## PMEI3 Pectinesterase inhibitor 3 in Arabidopsis thaliana [Q84WE4]

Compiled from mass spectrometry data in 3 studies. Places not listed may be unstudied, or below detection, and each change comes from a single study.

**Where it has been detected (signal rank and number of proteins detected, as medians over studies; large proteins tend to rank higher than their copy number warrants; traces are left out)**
- seedling — #3100 of 4800 (2 studies, 2900 to 3400)

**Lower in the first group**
- lon1-1 mutant vs wild type Col-0 — 8-day-old dark-grown seedlings of Arabidopsis thaliana — 2.7x (n=3)

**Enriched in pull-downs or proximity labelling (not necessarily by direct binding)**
- AtGRP7 RNA bait pull-down vs empty beads — AtGRP7 RNA-bait pull-downs from nuclear protein extract of Arabidopsis thaliana seedlings vs empty-bead pull-downs from nuclear protein extract of Arabidopsis thaliana seedlings — 2.2x (n=4)